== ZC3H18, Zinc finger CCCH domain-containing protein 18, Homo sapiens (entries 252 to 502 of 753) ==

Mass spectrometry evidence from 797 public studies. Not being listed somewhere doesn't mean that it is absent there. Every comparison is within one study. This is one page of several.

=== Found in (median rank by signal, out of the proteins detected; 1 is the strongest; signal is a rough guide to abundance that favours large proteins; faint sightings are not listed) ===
* OCI cells; #1600 of 2900 (1 study)
* ovarian carcinoma; #1900 of 4400 (1 study)
* NB4 cells; #2000 of 4900 (2 studies, 1800 to 2300)
* 1321N1 cells; #3000 of 11000 (1 study)
* ALL-SIL cells; #1700 of 3300 (1 study)
* A375 cells; #2300 of 5900 (12 studies, middle half 1800 to 2500)
* HepG2 cells; #2400 of 6400 (18 studies, middle half 1700 to 3200)
* EOL-1 cells; #2300 of 5900 (1 study)
* hepatic stellate cells; #2400 of 6400 (1 study)
* tumor pericytes; #2200 of 5600 (1 study)
* induced pluripotent stem cells; #2500 of 7300 (18 studies, middle half 1600 to 3600)
* MM.1S cells; #2300 of 5900 (5 studies, 1300 to 3800)
* A375R cells; #2200 of 5600 (1 study)
* MV4-11 cells; #2300 of 6000 (5 studies, 1900 to 4200)
* QH cells; #1800 of 3500 (1 study)
* SW620 cells; #2400 of 6700 (4 studies, 1800 to 3000)
* kidney tubulointerstitium; #2500 of 6800 (1 study)
* hematopoietic stem cells; #1800 of 3500 (1 study)
* mobilized peripheral blood CD34+ cells; #2700 of 8300 (1 study)
* naive pluripotent stem cells; #2000 of 4300 (1 study)
* peripheral blood leukemia cells; #2300 of 5600 (3 studies, 2200 to 2400)
* HSB-2 cells; #1700 of 3300 (1 study)
* A549-ACE2 cells (Homo sapiens with Severe acute respiratory syndrome-related coronavirus); #2300 of 5700 (1 study)
* A549 cells (Homo sapiens with Human adenovirus C serotype 5); #2300 of 5600 (1 study)
* GAMG cells; #2500 of 7000 (2 studies, 2100 to 3000)
* VL-17A cells; #2400 of 6100 (1 study)
* UT-7 cells; #2300 of 5900 (1 study)
* ChiPS4 cells; #1900 of 3900 (1 study)
* MEG-01 cells; #2600 of 7300 (2 studies, 2000 to 3200)
* PEER cells; #1800 of 3400 (1 study)
* CCRF-CEM cells; #1800 of 3600 (1 study)
* UM-UC-3 cells; #2200 of 5200 (1 study)
* U2OS cells; #2500 of 6700 (12 studies, middle half 2200 to 2900)
* CD4+CCR6+ T cells; #2200 of 5000 (1 study)
* aortic smooth muscle cells; #2200 of 5300 (1 study)
* induced regulatory T cells; #1800 of 3500 (1 study)
* A549-ACE2 cells; #2300 of 5700 (3 studies, 750 to 2400)
* esophagus; #2400 of 5800 (3 studies, 490 to 3300)
* mammary epithelial and breast cancer cell lines; #2000 of 4300 (1 study)
* OCI-AML5 cells; #2400 of 5900 (1 study)
* lung; #2900 of 8800 (3 studies, 1900 to 2900)
* H1792 cells; #1700 of 2900 (1 study)
* leukemic stem/progenitor cells; #2700 of 7800 (1 study)
* iPSC-derived astrocytes; #2400 of 6100 (2 studies, 2300 to 2600)
* medulloblastoma tumor; #2800 of 8300 (1 study)
* DKFZ-BT66 cells; #2400 of 5700 (1 study)
* MOLT-16 cells; #1800 of 3400 (1 study)
* H9 embryonic stem cells; #2100 of 4600 (1 study)
* Mono-Mac-6 cells; #2400 of 6000 (1 study)
* SUP-T1 cells; #1700 of 3100 (1 study)
* Huh7 cells; #2700 of 7500 (8 studies, middle half 2200 to 3500)
* SCC61 cells; #1800 of 3300 (1 study)
* head and neck squamous cell carcinoma tumor; #3000 of 9200 (1 study)
* peripheral blood AML blasts; #2400 of 5500 (1 study)
* LGG275 astrocytoma cells; #2300 of 5300 (1 study)
* HPAF-II cells; #2200 of 4900 (1 study)
* HPB-ALL cells; #1800 of 3200 (1 study)
* OVCAR-8 cells; #2500 of 6300 (2 studies, 1100 to 4000)
* colon submucosa/wall; #1700 of 3000 (1 study)
* Huh7 xenograft tumor (Homo sapiens with Mus musculus); #2100 of 4400 (1 study)
* HMy2.C1R cells; #2800 of 7700 (1 study)
* T cells; #2000 of 3900 (4 studies, 1300 to 2300)
* THP-1 macrophages; #2300 of 5200 (6 studies, 1700 to 2700)
* medulloblastoma; #2800 of 7700 (2 studies)
* Patu-T cells; #1700 of 2800 (1 study)
* A549 cells (Homo sapiens with Influenza A virus); #2700 of 7100 (4 studies, 1200 to 4800)
* H460 cells; #2200 of 4800 (2 studies, 1600 to 2900)
* MCF10A cells; #2700 of 6800 (6 studies, 530 to 3500)
* SK-N-BE(2) cells; #2600 of 6600 (2 studies, 1900 to 3400)
* RPTEC/TERT1 cells; #2100 of 4000 (1 study)
* HEK293 Flp-In cells; #3000 of 8400 (1 study)
* SK-MEL-28 cells; #3400 of 11000 (1 study)
* SW480 and SW620 cells; #2000 of 3700 (1 study)
* Ewing sarcoma cells; #2800 of 7300 (1 study)
* MFM223 and MDA-MB-231 cells; #2700 of 6900 (1 study)
* WPMY-1 cells; #1800 of 3100 (1 study)
* T47D cells; #2500 of 5600 (5 studies, 1200 to 3000)
* AML blasts; #2500 of 5800 (2 studies, 2400 to 2600)
* THP-1 macrophages (Homo sapiens with Vaccinia virus); #2800 of 7200 (1 study)
* bone marrow mesenchymal stem cells; #2800 of 7100 (1 study)
* placenta barrier model; #2800 of 7000 (1 study)
* Ramos cells; #2500 of 5500 (4 studies, 2200 to 3800)
* SKOV3-IP1 cells; #2600 of 6300 (1 study)
* Kasumi-1 cells; #2200 of 4500 (3 studies, 1300 to 2700)
* SiHa cells (Homo sapiens with Human papillomavirus type 16); #2100 of 3900 (1 study)
* valve interstitial cells; #2900 of 7600 (1 study)
* skin fibroblasts; #2100 of 3800 (3 studies, 1600 to 3000)
* Capan-2 cells; #2400 of 4900 (1 study)
* kidney organoids; #2100 of 3800 (2 studies)
* SW480 cells; #2800 of 6700 (8 studies, middle half 1800 to 3400)
* A431/CCKBR cells; #2000 of 3500 (1 study)
* HFFF2 cells; #2800 of 6700 (1 study)
* colon organoids; #2900 of 7500 (1 study)
* LPS141 cells; #2800 of 6600 (1 study)
* iPS cells; #2900 of 7100 (2 studies, 2500 to 3300)
* activated CD4+ T cells; #2000 of 3400 (1 study)
* HPNE cells; #2400 of 4900 (1 study)
* mature monocyte-derived dendritic cells (Homo sapiens with human herpesvirus 1); #2100 of 3800 (1 study)
* SW48 cells; #2000 of 3400 (1 study)
* Flp-In 293 cells; #3000 of 7700 (1 study)
* induced neurons; #3000 of 7600 (3 studies, 2300 to 4100)
* cortical organoids; #2400 of 4900 (3 studies, 1900 to 2600)
* iPSC-derived cardiomyocytes; #2700 of 6100 (4 studies, 1700 to 3400)
* PNT1A cells; #2500 of 5300 (1 study)
* HCT116 cells; #2700 of 6000 (25 studies, middle half 2100 to 3200)
* melanoma; #3000 of 7400 (2 studies, 1800 to 4100)
* NB1 cells; #3200 of 8300 (2 studies, 1600 to 4700)
* BJ-5ta cells; #2800 of 6400 (1 study)
* COR-L24 cells; #3200 of 8500 (1 study)
* SaOS-2 cells; #2600 of 5400 (2 studies, 2400 to 2700)
* iPSC-derived microglia; #2900 of 6700 (2 studies, 1400 to 4400)
* luminal progenitor cells; #2700 of 5800 (1 study)
* NCI-H2030 cells; #2600 of 5600 (2 studies, 2100 to 3200)
* bronchial epithelial cells (Homo sapiens with Severe acute respiratory syndrome coronavirus 2); #2600 of 5400 (1 study)
* lentoid bodies; #3300 of 8700 (1 study)
* CuFi-5 cells; #2100 of 3700 (1 study)
* retinal pigment epithelium; #3000 of 7100 (1 study)
* RD cells; #3100 of 7700 (2 studies, 1600 to 4600)
* differentiated neural progenitor cells; #2700 of 5900 (1 study)
* skeletal muscle; #2500 of 5100 (1 study)
* LOUCY cells; #2100 of 3600 (1 study)
* LS1034 cells; #3200 of 7900 (1 study)
* PLB-985 cells; #2800 of 5900 (1 study)
* mature monocyte-derived dendritic cells; #2200 of 3800 (1 study)
* dermal microvascular endothelial cells; #2900 of 6700 (2 studies, 2100 to 3800)
* CD8+ T cell clones; #1900 of 2800 (1 study)
* C-28/I2 cells; #2200 of 3800 (1 study)
* glioblastoma primary cells; #2000 of 3200 (1 study)
* OKF6/TERT1 cells; #2300 of 4100 (1 study)
* OV81.2 cells; #3100 of 7200 (1 study)
* UPMD2 cells; #2000 of 3200 (1 study)
* CD34+ bone marrow cells; #2300 of 4100 (1 study)
* iPSC-derived midbrain progenitor cells; #3000 of 6700 (1 study)
* pancreatic tumor; #3300 of 8200 (2 studies, 2200 to 4400)
* keratinocytes; #2400 of 4200 (2 studies, 2000 to 2800)
* ME-1 cells; #2800 of 5800 (1 study)
* dermal lymphatic endothelial cells; #2500 of 4600 (1 study)
* RPMI-8226 cells; #2900 of 6200 (2 studies, 2400 to 3400)
* HepAD38 cells; #2400 of 4400 (1 study)
* DLD-1 cells; #2900 of 6400 (4 studies, 1300 to 5500)
* skin tumor; #3000 of 6500 (1 study)
* trophoblast stem cells; #2400 of 4400 (1 study)
* QBI-293 cells; #3100 of 7000 (1 study)
* H441 cells; #3200 of 7600 (3 studies, 360 to 3600)
* MNT-1 cells; #2800 of 5800 (2 studies, 2400 to 3200)
* enteroids; #3000 of 6300 (1 study)
* colon; #2800 of 5600 (2 studies, 2700 to 2900)
* prostate tumor orthograft (Homo sapiens with Mus musculus); #2000 of 3000 (1 study)
* MM6 cells; #2900 of 5900 (1 study)
* mature monocyte-derived dendritic cells (Homo sapiens with human herpesvirus 2); #2300 of 3800 (1 study)
* OECM-1 cells; #3100 of 6700 (1 study)
* prostate cancer organoids; #3200 of 7100 (1 study)
* limbal epithelial stem cells; #2400 of 4100 (1 study)
* A549 cells (Homo sapiens with Influenza B virus); #2800 of 5300 (1 study)
* OVCAR-3 cells; #3500 of 8700 (2 studies, 2200 to 4900)
* spleen; #2200 of 3200 (1 study)
* N/TERT keratinocytes; #2600 of 4700 (1 study)
* pancreas; #3000 of 6200 (3 studies, 2800 to 4500)
* HSC-6 cells; #2200 of 3200 (1 study)
* BxPC-3 cells; #2200 of 3400 (2 studies)
* A1847 cells; #2600 of 4400 (1 study)
* urothelial tumoroids; #2400 of 3800 (1 study)
* colorectal tumor; #3900 of 10000 (1 study)
* AC16 cells; #3100 of 6500 (2 studies, 2900 to 3300)
* CD4+ CAR-T cells; #2800 of 5100 (1 study)
* monocyte-derived mature dendritic cells (Homo sapiens with Human alphaherpesvirus 2); #2400 of 3900 (1 study)
* MOLM-13 cells; #3400 of 7600 (2 studies, 2400 to 4300)
* EA.hy926 cells; #3400 of 7900 (2 studies, 3300 to 3500)
* H4 neuroglioma cells; #2300 of 3500 (1 study)
* U251 cells; #3200 of 6600 (2 studies, 3100 to 3300)
* urothelial tumor cells; #2400 of 3700 (1 study)
* pluripotent stem cell-derived neurons; #2500 of 4100 (1 study)
* Huh1 cells; #3000 of 5900 (2 studies, 2400 to 3700)
* Expi293F cells; #2300 of 3400 (1 study)
* osteoblasts; #3300 of 7100 (1 study)
* bronchial epithelial cells (Homo sapiens with Severe acute respiratory syndrome-related coronavirus); #2900 of 5400 (1 study)
* PANC-1 cells; #3400 of 7200 (4 studies, 1700 to 4400)
* 143B cells; #2700 of 4500 (1 study)
* pleura; #3000 of 5500 (1 study)
* Caki-1 cells; #2300 of 3400 (1 study)
* granulosa cells; #2700 of 4600 (1 study)
* brain microvascular endothelial cells; #2900 of 5100 (4 studies, 1900 to 3100)
* SW1463 cells; #3800 of 8600 (1 study)
* soleus muscle; #3100 of 5800 (1 study)
* LNCaP cells; #3200 of 6100 (4 studies, 1300 to 5400)
* bronchial epithelial cells; #2500 of 3700 (3 studies, 1100 to 2900)
* hESC-derived organoids; #3500 of 7200 (1 study)
* MUTZ-3 cells; #2600 of 4200 (1 study)
* brain organoids (Homo sapiens with Oropouche virus); #3000 of 5200 (1 study)
* KM12C cells; #3400 of 6800 (1 study)
* SUM159PT cells; #3100 of 5600 (5 studies, 1000 to 3600)
* oral squamous cell carcinoma; #2800 of 4600 (1 study)
* VCaP cells; #3300 of 6300 (2 studies, 3300 to 3400)
* pluripotent stem cells; #3200 of 5600 (1 study)
* monocyte-derived macrophages; #3100 of 5500 (2 studies, 2400 to 3900)
* Ewing sarcoma xenograft tumors (Homo sapiens with Mus musculus); #3200 of 5600 (1 study)
* Burkitt lymphoma tumor; #3000 of 4900 (1 study)
* prefrontal cortex; #3900 of 8500 (1 study)
* SK-N-BE(2)-C cells; #2900 of 4700 (1 study)
* liver; #3500 of 6700 (2 studies, 3400 to 3600)
* pancreatic islets; #3300 of 5800 (2 studies, 2100 to 4500)
* iPSC-derived myoblasts; #3300 of 5700 (1 study)
* breast tumor; #3000 of 4900 (3 studies, 1900 to 3100)
* hepatocytes; #3200 of 5200 (2 studies, 2900 to 3400)
* SCaBER cells; #3200 of 5400 (1 study)
* colon cancer cells; #3500 of 6100 (1 study)
* SK-MEL-239 cells; #3000 of 4700 (1 study)
* LUHMES cells; #3100 of 4700 (2 studies, 2200 to 3900)
* skin; #3000 of 4300 (2 studies, 2300 to 3600)
* bladder cancer cell lines; #3100 of 4900 (1 study)
* articular chondrocytes; #3800 of 7200 (1 study)
* DU145 cells; #3600 of 6200 (2 studies, 3500 to 3700)
* KM12SM cells; #3700 of 6700 (1 study)
* HUVEC; #4200 of 8500 (3 studies, 2300 to 4500)
* exocrine pancreas; #3500 of 5800 (2 studies, 2400 to 4600)
* D283 Med cells; #4500 of 9600 (1 study)
* blood neutrophils; #3200 of 5000 (1 study)
* BT-474 cells; #3500 of 5800 (4 studies, 2500 to 4500)
* cancer-associated fibroblasts; #3700 of 6400 (1 study)
* MDA-MB-231-LM2 cells; #3500 of 5600 (1 study)
* ovarian tumor; #4000 of 7300 (3 studies, 3100 to 5300)
* metastatic pancreatic ductal adenocarcinoma tumor; #3900 of 7000 (1 study)
* transplanted colon organoids; #3900 of 6700 (1 study)
* astrocytes (Homo sapiens with Human immunodeficiency virus 1 with Severe acute respiratory syndrome coronavirus 2); #3500 of 5600 (1 study)
* astrocytes (Homo sapiens with Severe acute respiratory syndrome coronavirus 2); #3500 of 5600 (1 study)
* Flp-In T-REx 293 cells; #4300 of 8300 (1 study)
* HFF-1 cells (Homo sapiens with Human betaherpesvirus 5); #3400 of 5100 (1 study)
* MelJuSo cells; #3900 of 6700 (1 study)
* brain endothelial cells; #4400 of 8500 (1 study)
* liver spheroids; #3700 of 5900 (1 study)
* lung endothelial cells; #4500 of 8500 (1 study)
* hippocampal graft (Homo sapiens with Mus musculus); #4300 of 7600 (1 study)
* EGI-1 cells; #3700 of 5800 (1 study)
* kidney endothelial cells; #4500 of 8500 (1 study)
* aortic endothelial cells; #4600 of 8600 (1 study)
* astrocytes; #3800 of 5600 (1 study)
* HFFF-TERT fibroblasts (Homo sapiens with human cytomegalovirus); #3800 of 5800 (1 study)
* endothelial colony forming cells; #4700 of 8300 (1 study)
* vertebra; #3900 of 5700 (1 study)
* dermal fibroblasts; #4000 of 6100 (4 studies, 1700 to 5400)
* LX-2 cells; #4400 of 7300 (2 studies, 4000 to 4800)
* liver endothelial cells; #4800 of 8400 (1 study)
* cardiac endothelial cells; #4800 of 8400 (1 study)
* iPSC-derived dopaminergic neurons; #5000 of 8800 (1 study)
* exocrine pancreas parenchyma; #4100 of 5900 (1 study)
* mesangial cells; #4400 of 6800 (1 study)
* HFF-1 cells; #4500 of 7200 (2 studies, 3600 to 5500)
* cholangiocytes; #4600 of 7500 (1 study)
* microglia; #4600 of 7200 (1 study)
* iPSC-derived neurons; #4500 of 6900 (5 studies, 3200 to 5400)
* blood outgrowth endothelial cells; #5000 of 8300 (1 study)